**Glycine max U2A'/phosphoprotein 32 family A C-terminal domain-containing protein (LOC100809629)**

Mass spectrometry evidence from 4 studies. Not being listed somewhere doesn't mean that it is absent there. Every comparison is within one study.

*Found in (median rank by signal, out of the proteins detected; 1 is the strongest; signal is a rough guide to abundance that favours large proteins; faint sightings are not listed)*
  leaf	no. 1300 of 7200 (1 study)
  seed	no. 1800 of 3500 (1 study)
  alternative protein food	no. 2300 of 4300 (1 study)
  root	no. 3600 of 5500 (1 study)